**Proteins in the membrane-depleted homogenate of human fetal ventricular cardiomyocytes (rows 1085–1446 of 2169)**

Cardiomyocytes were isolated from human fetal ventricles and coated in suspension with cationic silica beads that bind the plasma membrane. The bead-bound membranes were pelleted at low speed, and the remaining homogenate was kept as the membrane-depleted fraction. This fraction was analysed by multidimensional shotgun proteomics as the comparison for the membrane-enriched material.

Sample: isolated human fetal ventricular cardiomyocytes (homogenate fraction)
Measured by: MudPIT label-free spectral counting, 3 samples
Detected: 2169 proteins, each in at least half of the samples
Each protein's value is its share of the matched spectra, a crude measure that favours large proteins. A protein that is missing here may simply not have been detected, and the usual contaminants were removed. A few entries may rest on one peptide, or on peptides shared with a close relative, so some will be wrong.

Symbol,Protein name,Amount (ppm),Found in
MCM2,DNA replication licensing factor MCM2,120,2/3
LYPLA2,Acyl-protein thioesterase 2,120,2/3
NUP133,Nuclear pore complex protein Nup133,120,2/3
SMARCC1,SWI/SNF complex subunit SMARCC1,120,2/3
SNX2,Sorting nexin-2,120,2/3
PPP1R2,Protein phosphatase inhibitor 2,110,3/3
CACNA2D1,Voltage-dependent calcium channel subunit alpha-2/delta-1,110,3/3
NDUFV3,"NADH dehydrogenase [ubiquinone] flavoprotein 3, mitochondrial",110,3/3
NPTN,Neuroplastin,110,3/3
EXOC4,Exocyst complex component 4,110,2/3
SAMHD1,Deoxynucleoside triphosphate triphosphohydrolase SAMHD1,110,2/3
FBL,rRNA 2'-O-methyltransferase fibrillarin,110,2/3
IARS1,"Isoleucine--tRNA ligase, cytoplasmic",110,2/3
NIPSNAP1,Protein NipSnap homolog 1,110,2/3
ERAP2,Endoplasmic reticulum aminopeptidase 2,110,2/3
RAB21,Ras-related protein Rab-21,110,2/3
SPAG9,C-Jun-amino-terminal kinase-interacting protein 4,110,2/3
PRPSAP1,Phosphoribosyl pyrophosphate synthase-associated protein 1,110,2/3
RBBP4,Histone-binding protein RBBP4,110,2/3
STT3B,Dolichyl-diphosphooligosaccharide--protein glycosyltransferase subunit STT3B,110,3/3
PAICS,Bifunctional phosphoribosylaminoimidazole carboxylase/phosphoribosylaminoimidazole succinocarboxamide synthetase,110,3/3
SET,Protein SET,110,3/3
NEFM,Neurofilament medium polypeptide,110,3/3
TOM1,Target of Myb1 membrane trafficking protein,110,3/3
EPN1,Epsin-1,110,3/3
POPDC2,Popeye domain-containing protein 2,110,3/3
PSMB5,Proteasome subunit beta type-5,110,3/3
C12orf57,Protein C10,110,3/3
ARHGEF17,Rho guanine nucleotide exchange factor 17,110,3/3
TARS1,"Threonine--tRNA ligase 1, cytoplasmic",110,2/3
CNOT1,CCR4-NOT transcription complex subunit 1,110,2/3
OSBP,Oxysterol-binding protein 1,110,2/3
SART3,"Spliceosome associated factor 3, U4/U6 recycling protein",110,2/3
HSPH1,Heat shock protein 105 kDa,110,2/3
TJP2,Tight junction protein 2,110,3/3
MRPS31,Small ribosomal subunit protein mS31,110,3/3
SMPX,Small muscular protein,110,3/3
SAR1A,Small COPII coat GTPase SAR1A,110,3/3
NDUFA13,NADH dehydrogenase [ubiquinone] 1 alpha subcomplex subunit 13,110,3/3
NEK9,Serine/threonine-protein kinase Nek9,110,3/3
ATP2B4,Plasma membrane calcium-transporting ATPase 4,110,3/3
COLGALT1,Procollagen galactosyltransferase 1,110,3/3
EMD,Emerin,110,3/3
HSPB8,Heat shock protein beta-8,110,3/3
SNRNP70,U1 small nuclear ribonucleoprotein 70 kDa,110,3/3
MICAL3,[F-actin]-monooxygenase MICAL3,110,3/3
CYB5A,Cytochrome b5,110,3/3
NUP160,Nuclear pore complex protein Nup160,110,3/3
ATP1B1,Sodium/potassium-transporting ATPase subunit beta-1,110,2/3
SEC24C,Protein transport protein Sec24C,100,2/3
IPO11,Importin-11,100,2/3
AIMP1,Aminoacyl tRNA synthase complex-interacting multifunctional protein 1,100,2/3
CAD,Multifunctional protein CAD,100,2/3
RBM39,RNA-binding protein 39,100,2/3
GSTM2,Glutathione S-transferase Mu 2,100,2/3
AGO1,Protein argonaute-1,100,2/3
PPP2R5E,Serine/threonine-protein phosphatase 2A 56 kDa regulatory subunit epsilon isoform,100,2/3
NUP210,Nuclear pore membrane glycoprotein 210,100,2/3
ARHGEF2,Rho guanine nucleotide exchange factor 2,100,2/3
COL6A2,Collagen alpha-2(VI) chain,100,2/3
MFN2,Mitofusin-2,100,2/3
RANBP1,Ran-specific GTPase-activating protein,100,2/3
TRIM63,E3 ubiquitin-protein ligase TRIM63,100,2/3
ARPC1B,Actin-related protein 2/3 complex subunit 1B,100,2/3
CUL1,Cullin-1,100,2/3
EIF2B4,Translation initiation factor eIF2B subunit delta,100,2/3
MYOF,Myoferlin,100,2/3
COPS3,COP9 signalosome complex subunit 3,100,2/3
ALDH1A1,Aldehyde dehydrogenase 1A1,100,2/3
GSTM3,Glutathione S-transferase Mu 3,100,2/3
CORO1C,Coronin-1C,100,2/3
WDR77,Methylosome protein WDR77,100,2/3
NXN,Nucleoredoxin,100,2/3
NSUN2,RNA cytosine C(5)-methyltransferase NSUN2,100,2/3
BROX,BRO1 domain-containing protein BROX,100,2/3
LMAN2,Vesicular integral-membrane protein VIP36,100,2/3
ACADSB,"Short/branched chain specific acyl-CoA dehydrogenase, mitochondrial",100,2/3
HHATL,Protein-cysteine N-palmitoyltransferase HHAT-like protein,100,2/3
SEPTIN11,Septin-11,100,3/3
ABR,Active breakpoint cluster region-related protein,100,3/3
RPS18,Small ribosomal subunit protein uS13,100,3/3
PALLD,Palladin,100,3/3
DPP3,Dipeptidyl peptidase 3,100,2/3
GOPC,Golgi-associated PDZ and coiled-coil motif-containing protein,100,2/3
AHSA1,Activator of 90 kDa heat shock protein ATPase homolog 1,100,2/3
UBTF,Nucleolar transcription factor 1,100,2/3
SUPT6H,Transcription elongation factor SPT6,100,2/3
GNPDA2,Glucosamine-6-phosphate deaminase 2,100,2/3
UBE4B,Ubiquitin conjugation factor E4 B,100,2/3
FDPS,Farnesyl pyrophosphate synthase,100,2/3
APEH,Acylamino-acid-releasing enzyme,100,2/3
COPS8,COP9 signalosome complex subunit 8,100,2/3
PTPN11,Tyrosine-protein phosphatase non-receptor type 11,100,2/3
NAA25,"N-alpha-acetyltransferase 25, NatB auxiliary subunit",100,2/3
NACA,Nascent polypeptide-associated complex subunit alpha,100,2/3
ARMT1,Damage-control phosphatase ARMT1,100,2/3
AGO2,Protein argonaute-2,100,2/3
ADK,Adenosine kinase,100,2/3
UBE2N,Ubiquitin-conjugating enzyme E2 N,100,2/3
ATPAF2,ATP synthase mitochondrial F1 complex assembly factor 2,100,2/3
CPNE3,Copine-3,100,2/3
SKIC8,Superkiller complex protein 8,100,2/3
UBE3A,Ubiquitin-protein ligase E3A,100,2/3
OBSL1,Obscurin-like protein 1,100,2/3
PPP2R5D,Serine/threonine-protein phosphatase 2A 56 kDa regulatory subunit delta isoform,100,2/3
CSNK2A1,Casein kinase II subunit alpha,100,2/3
CASK,Peripheral plasma membrane protein CASK,100,2/3
PPOX,Protoporphyrinogen oxidase,100,3/3
LAMTOR5,Ragulator complex protein LAMTOR5,100,3/3
NAA15,"N-alpha-acetyltransferase 15, NatA auxiliary subunit",100,3/3
SF3B5,Splicing factor 3B subunit 5,100,3/3
MTX2,Metaxin-2,100,3/3
CD59,CD59 glycoprotein,100,3/3
NDUFB9,NADH dehydrogenase [ubiquinone] 1 beta subcomplex subunit 9,100,3/3
TSN,Translin,100,2/3
RNPEP,Aminopeptidase B,100,2/3
FAHD2B,"Oxaloacetate tautomerase FAHD2B, mitochondrial",100,2/3
NDUFAB1,"Acyl carrier protein, mitochondrial",100,2/3
FILIP1,Filamin-A-interacting protein 1,100,3/3
LCP1,Plastin-2,100,2/3
PRMT5,Protein arginine N-methyltransferase 5,100,2/3
NAA10,N-alpha-acetyltransferase 10,98,3/3
EIF4G1,Eukaryotic translation initiation factor 4 gamma 1,98,3/3
PCID2,PCI domain-containing protein 2,98,3/3
XRN2,5'-3' exoribonuclease 2,98,3/3
ERP29,Endoplasmic reticulum resident protein 29,98,3/3
SLIRP,"SRA stem-loop-interacting RNA-binding protein, mitochondrial",98,3/3
SNRPD1,Small nuclear ribonucleoprotein Sm D1,98,3/3
TARS3,"Threonine--tRNA ligase 2, cytoplasmic",98,3/3
POLR2A,DNA-directed RNA polymerase II subunit RPB1,98,3/3
AKAP1,"A-kinase anchor protein 1, mitochondrial",98,3/3
ADD3,Gamma-adducin,98,3/3
ERP44,Endoplasmic reticulum resident protein 44,98,3/3
JPH2,Junctophilin-2,98,3/3
OGT,UDP-N-acetylglucosamine--peptide N-acetylglucosaminyltransferase 110 kDa subunit,98,3/3
NUCB1,Nucleobindin-1,98,3/3
SPEG,Striated muscle preferentially expressed protein kinase,97,2/3
RAE1,mRNA export factor RAE1,97,3/3
RBM3,RNA-binding protein 3,97,3/3
RPS9,Small ribosomal subunit protein uS4,97,3/3
SEPTIN5,Septin-5,97,3/3
SNRPB,Small nuclear ribonucleoprotein-associated proteins B and B',97,3/3
DNM1,Dynamin-1,97,3/3
FXR1,RNA-binding protein FXR1,97,3/3
SIRT5,"NAD-dependent protein deacylase sirtuin-5, mitochondrial",97,3/3
INA,Alpha-internexin,97,3/3
FN3K,Fructosamine-3-kinase,97,3/3
ATP5PF,"ATP synthase peripheral stalk subunit F6, mitochondrial",97,2/3
DIAPH1,Protein diaphanous homolog 1,93,2/3
CKAP5,Cytoskeleton-associated protein 5,93,2/3
ACTL6A,Actin-like protein 6A,93,2/3
UBE2O,(E3-independent) E2 ubiquitin-conjugating enzyme,93,2/3
DCTN4,Dynactin subunit 4,93,2/3
ABCF1,ATP-binding cassette sub-family F member 1,93,2/3
VPS26A,Vacuolar protein sorting-associated protein 26A,93,2/3
PPP2R5A,Serine/threonine-protein phosphatase 2A 56 kDa regulatory subunit alpha isoform,93,2/3
SAE1,SUMO-activating enzyme subunit 1,93,2/3
STAG2,Cohesin subunit SA-2,93,2/3
RPL10,Large ribosomal subunit protein uL16,93,2/3
DYSF,Dysferlin,93,2/3
VPS25,Vacuolar protein-sorting-associated protein 25,93,2/3
PEPD,Xaa-Pro dipeptidase,93,2/3
PTK2,Focal adhesion kinase 1,93,2/3
SYNE1,Nesprin-1,93,2/3
NUP155,Nuclear pore complex protein Nup155,93,2/3
ZC3HAV1L,Zinc finger CCCH-type antiviral protein 1-like,93,2/3
SMC1A,Structural maintenance of chromosomes protein 1A,93,2/3
SERPINB9,Serpin B9,93,2/3
ATAD2,ATPase family AAA domain-containing protein 2,93,2/3
CD36,Platelet glycoprotein 4,93,2/3
KLC1,Kinesin light chain 1,93,2/3
ANKRD1,Ankyrin repeat domain-containing protein 1,93,2/3
DUT,"Deoxyuridine 5'-triphosphate nucleotidohydrolase, mitochondrial",93,2/3
CAPRIN1,Caprin-1,93,2/3
PSPC1,Paraspeckle component 1,93,2/3
MACROD1,ADP-ribose glycohydrolase MACROD1,93,2/3
RANBP2,E3 SUMO-protein ligase RanBP2,93,2/3
POLR2B,DNA-directed RNA polymerase II subunit RPB2,93,2/3
ATP6V1A,V-type proton ATPase catalytic subunit A,93,2/3
NT5C2,Cytosolic purine 5'-nucleotidase,93,2/3
RPS23,Small ribosomal subunit protein uS12,92,2/3
PAIP1,Polyadenylate-binding protein-interacting protein 1,92,2/3
COQ3,"Ubiquinone biosynthesis O-methyltransferase, mitochondrial",92,2/3
MMS19,MMS19 nucleotide excision repair protein homolog,92,2/3
PARVA,Alpha-parvin,92,2/3
NAXE,NAD(P)H-hydrate epimerase,92,2/3
TRIM54,Tripartite motif-containing protein 54,92,2/3
IGF2BP1,Insulin-like growth factor 2 mRNA-binding protein 1,92,2/3
TXNDC17,Thioredoxin domain-containing protein 17,92,2/3
PRXL2A,Peroxiredoxin-like 2A,92,2/3
HSPG2,Basement membrane-specific heparan sulfate proteoglycan core protein,92,2/3
RPA1,Replication protein A 70 kDa DNA-binding subunit,92,2/3
RBP7,Retinoid-binding protein 7,92,2/3
CES1,Liver carboxylesterase 1,92,2/3
SNRNP40,U5 small nuclear ribonucleoprotein 40 kDa protein,92,2/3
INTS3,Integrator complex subunit 3,92,2/3
IRF2BPL,Probable E3 ubiquitin-protein ligase IRF2BPL,92,2/3
TBCD,Tubulin-specific chaperone D,92,2/3
PRKAA2,5'-AMP-activated protein kinase catalytic subunit alpha-2,92,3/3
TXLNB,Beta-taxilin,92,3/3
ADAM10,Disintegrin and metalloproteinase domain-containing protein 10,92,3/3
MAP7D1,MAP7 domain-containing protein 1,92,3/3
SARNP,SAP domain-containing ribonucleoprotein,92,3/3
ANKFY1,Rabankyrin-5,92,2/3
NRBP1,Nuclear receptor-binding protein,92,2/3
DDX42,ATP-dependent RNA helicase DDX42,92,2/3
TBCB,Tubulin-folding cofactor B,92,2/3
PPP1R12B,Protein phosphatase 1 regulatory subunit 12B,92,2/3
GORASP2,Golgi reassembly-stacking protein 2,92,2/3
DDX3X,ATP-dependent RNA helicase DDX3X,92,2/3
FKBP9,Peptidyl-prolyl cis-trans isomerase FKBP9,92,2/3
DAZAP1,DAZ-associated protein 1,92,2/3
CNN2,Calponin-2,91,3/3
ACIN1,Apoptotic chromatin condensation inducer in the nucleus,91,3/3
EXOC2,Exocyst complex component 2,91,3/3
TPR,Nucleoprotein TPR,91,3/3
SGCB,Beta-sarcoglycan,91,3/3
SPCS2,Signal peptidase complex subunit 2,91,3/3
COX6B1,Cytochrome c oxidase subunit 6B1,91,3/3
AKR7A2,Aflatoxin B1 aldehyde reductase member 2,91,2/3
ECPAS,Proteasome adapter and scaffold protein ECM29,91,2/3
GBF1,Golgi-specific brefeldin A-resistance guanine nucleotide exchange factor 1,91,2/3
PDXK,Pyridoxal kinase,90,2/3
RSU1,Ras suppressor protein 1,87,3/3
SRI,Sorcin,87,3/3
VPS4B,Vacuolar protein sorting-associated protein 4B,87,3/3
ERLIN2,Erlin-2,87,3/3
RPS15A,Small ribosomal subunit protein uS8,86,3/3
PRPS1,Ribose-phosphate pyrophosphokinase 1,86,3/3
EEFSEC,Selenocysteine-specific elongation factor,86,3/3
YBX2,Y-box-binding protein 2,86,3/3
TMED10,Transmembrane emp24 domain-containing protein 10,86,3/3
PLCL2,Inactive phospholipase C-like protein 2,86,3/3
GSPT1,Eukaryotic peptide chain release factor GTP-binding subunit ERF3A,86,3/3
ITGAV,Integrin alpha-V,86,3/3
RPL27A,Large ribosomal subunit protein uL15,86,3/3
SKIC2,Superkiller complex protein 2,86,3/3
CALM1,,86,3/3
NSF,Vesicle-fusing ATPase,86,3/3
CTTN,Src substrate cortactin,86,3/3
GIT2,ARF GTPase-activating protein GIT2,86,3/3
ALCAM,CD166 antigen,86,3/3
HTATSF1,17S U2 SnRNP complex component HTATSF1,86,3/3
U2AF1,Splicing factor U2AF 35 kDa subunit,86,3/3
STOM,Stomatin,86,3/3
DCPS,m7GpppX diphosphatase,86,3/3
ST13,Hsc70-interacting protein,86,3/3
CBR1,Carbonyl reductase [NADPH] 1,85,3/3
ELAC2,Zinc phosphodiesterase ELAC protein 2,85,3/3
PSMB4,Proteasome subunit beta type-4,81,2/3
SMCHD1,Structural maintenance of chromosomes flexible hinge domain-containing protein 1,81,2/3
PSMB8,Proteasome subunit beta type-8,81,2/3
PML,Protein PML,81,2/3
CCDC47,PAT complex subunit CCDC47,81,2/3
RBBP7,Histone-binding protein RBBP7,81,2/3
TOM1L2,TOM1-like protein 2,81,2/3
LACTB,"Serine beta-lactamase-like protein LACTB, mitochondrial",81,2/3
PON2,Serum paraoxonase/arylesterase 2,81,2/3
ELP1,Elongator complex protein 1,81,2/3
NT5C,"5'(3')-deoxyribonucleotidase, cytosolic type",81,2/3
CHORDC1,Cysteine and histidine-rich domain-containing protein 1,81,2/3
KPNA4,Importin subunit alpha-3,81,2/3
SERPINB1,Leukocyte elastase inhibitor,81,2/3
CASZ1,Zinc finger protein castor homolog 1,81,2/3
KPNA3,Importin subunit alpha-4,81,2/3
ASMTL,Probable bifunctional dTTP/UTP pyrophosphatase/methyltransferase protein,81,2/3
UBE2D3,Ubiquitin-conjugating enzyme E2 D3,81,2/3
SUN1,SUN domain-containing protein 1,81,2/3
CYB5R1,NADH-cytochrome b5 reductase 1,81,2/3
LRRC59,Leucine-rich repeat-containing protein 59,81,2/3
TIA1,Cytotoxic granule associated RNA binding protein TIA1,81,2/3
MECR,"Enoyl-[acyl-carrier-protein] reductase, mitochondrial",81,2/3
MAPK14,Mitogen-activated protein kinase 14,81,2/3
MAN2C1,Alpha-mannosidase 2C1,81,2/3
ACSL3,Fatty acid CoA ligase Acsl3,81,2/3
GSTT1,Glutathione S-transferase theta-1,81,2/3
MSRB2,"Methionine-R-sulfoxide reductase B2, mitochondrial",81,2/3
RAD21,Double-strand-break repair protein rad21 homolog,81,2/3
TMEM43,Transmembrane protein 43,81,2/3
UQCC1,Ubiquinol-cytochrome c reductase complex assembly factor 1,81,2/3
NFIB,Nuclear factor 1 B-type,81,2/3
EIF3E,Eukaryotic translation initiation factor 3 subunit E,81,2/3
ACTR10,Actin-related protein 10,81,2/3
OGDHL,"2-oxoglutarate dehydrogenase-like, mitochondrial",81,2/3
AP1M1,AP-1 complex subunit mu-1,81,2/3
UGDH,UDP-glucose 6-dehydrogenase,81,2/3
GEMIN5,Gem-associated protein 5,81,2/3
PM20D2,Xaa-Arg dipeptidase,81,2/3
STAG1,Cohesin subunit SA-1,81,2/3
UBE2Z,Ubiquitin-conjugating enzyme E2 Z,81,2/3
DTNA,Dystrobrevin alpha,81,2/3
PSMD8,26S proteasome non-ATPase regulatory subunit 8,81,2/3
AMT,"Aminomethyltransferase, mitochondrial",81,2/3
MIB2,E3 ubiquitin-protein ligase MIB2,81,2/3
CSTF1,Cleavage stimulation factor subunit 1,81,2/3
FUS,RNA-binding protein FUS,81,2/3
NDRG3,Protein NDRG3,81,2/3
ABHD10,"Palmitoyl-protein thioesterase ABHD10, mitochondrial",80,2/3
ACSS3,"Acyl-CoA synthetase short-chain family member 3, mitochondrial",80,2/3
GNA11,Guanine nucleotide-binding protein subunit alpha-11,80,2/3
LNPEP,Leucyl-cystinyl aminopeptidase,80,2/3
STRAP,Serine-threonine kinase receptor-associated protein,80,2/3
IRF2BP2,Interferon regulatory factor 2-binding protein 2,80,2/3
EIF5B,Eukaryotic translation initiation factor 5B,80,2/3
AFAP1L1,Actin filament-associated protein 1-like 1,80,2/3
NUP93,Nuclear pore complex protein Nup93,80,2/3
EPM2AIP1,EPM2A-interacting protein 1,80,2/3
PCYT1A,Choline-phosphate cytidylyltransferase A,80,2/3
EIF3D,Eukaryotic translation initiation factor 3 subunit D,80,2/3
DYNC1LI2,Cytoplasmic dynein 1 light intermediate chain 2,80,2/3
GPS1,COP9 signalosome complex subunit 1,80,2/3
MYG1,MYG1 exonuclease,80,2/3
CSRP1,Cysteine and glycine-rich protein 1,80,2/3
CYGB,Cytoglobin,80,2/3
USP15,Ubiquitin carboxyl-terminal hydrolase 15,80,2/3
CSTB,Cystatin-B,80,2/3
ARIH1,E3 ubiquitin-protein ligase ARIH1,80,2/3
RBM4,RNA-binding protein 4,80,2/3
BTF3,Transcription factor BTF3,80,2/3
PTPN23,Tyrosine-protein phosphatase non-receptor type 23,80,2/3
GRB2,Growth factor receptor-bound protein 2,80,2/3
MIPEP,Mitochondrial intermediate peptidase,80,2/3
EXOC7,Exocyst complex component 7,80,2/3
AIMP2,Aminoacyl tRNA synthase complex-interacting multifunctional protein 2,80,2/3
SEPHS1,"Selenide, water dikinase 1",80,2/3
XRN1,5'-3' exoribonuclease 1,80,2/3
EXOC3,Exocyst complex component 3,80,2/3
SACM1L,Phosphatidylinositol-3-phosphatase SAC1,80,2/3
PACSIN2,Protein kinase C and casein kinase substrate in neurons protein 2,80,2/3
PI4KA,Phosphatidylinositol 4-kinase alpha,80,2/3
PLCL1,Inactive phospholipase C-like protein 1,80,2/3
SCAMP3,Secretory carrier-associated membrane protein 3,80,3/3
PCNP,PEST proteolytic signal-containing nuclear protein,80,3/3
PURA,Transcriptional activator protein Pur-alpha,80,3/3
PAFAH1B3,Platelet-activating factor acetylhydrolase IB subunit alpha1,80,3/3
VEZF1,Vascular endothelial zinc finger 1,80,3/3
RBPMS2,RNA-binding protein with multiple splicing 2,80,3/3
JPT1,Jupiter microtubule associated homolog 1,80,3/3
AOC3,Amine oxidase [copper-containing] 3,80,3/3
TMEM109,Voltage-gated monoatomic cation channel TMEM109,80,3/3
FAM98B,Protein FAM98B,80,2/3
PGM2,Phosphopentomutase,80,2/3
VWF,von Willebrand factor,80,2/3
AKAP13,A-kinase anchor protein 13,79,2/3
RIC8A,Chaperone Ric-8A,79,2/3
AARS2,"Alanine--tRNA ligase, mitochondrial",75,3/3
RBM20,RNA-binding protein 20,75,3/3
TMED7,Transmembrane emp24 domain-containing protein 7,75,3/3
SMARCA1,SWI/SNF-related matrix-associated actin-dependent regulator of chromatin subfamily A member 1,75,3/3
CPSF6,Cleavage and polyadenylation specificity factor subunit 6,75,3/3
PRKRA,Interferon-inducible double-stranded RNA-dependent protein kinase activator A,75,3/3
EBP,"3-beta-hydroxysteroid-Delta(8),Delta(7)-isomerase",75,3/3
THRAP3,Thyroid hormone receptor-associated protein 3,75,3/3
CDK1,Cyclin-dependent kinase 1,75,3/3
SRSF11,Serine/arginine-rich splicing factor 11,75,3/3
CDH5,Cadherin-5,75,3/3
RPS26,Small ribosomal subunit protein eS26,75,3/3
STRN4,Striatin-4,75,3/3
MAP2K1,Dual specificity mitogen-activated protein kinase kinase 1,75,3/3
MSRB3,Methionine-R-sulfoxide reductase B3,75,3/3
NR3C1,Glucocorticoid receptor,75,3/3
NEXN,Nexilin,75,3/3